VIT_02s0025g04210 (UDP-glucose 4-epimerase), Vitis vinifera

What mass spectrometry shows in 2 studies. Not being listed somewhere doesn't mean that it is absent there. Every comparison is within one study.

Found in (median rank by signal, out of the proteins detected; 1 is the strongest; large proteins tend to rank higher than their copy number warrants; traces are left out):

- leaf petiole (Vitis vinifera with Grapevine red blotch virus) | no. 2300 of 4000 (1 study)
- leaf petiole | no. 2600 of 3900 (1 study)

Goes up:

- berry mesocarp of Niagara Rosada grapevine; veraison vs pre-veraison: 1.7-fold (n=3)
- berry mesocarp of Niagara Rosada grapevine; post-veraison vs pre-veraison: 2-fold (n=3)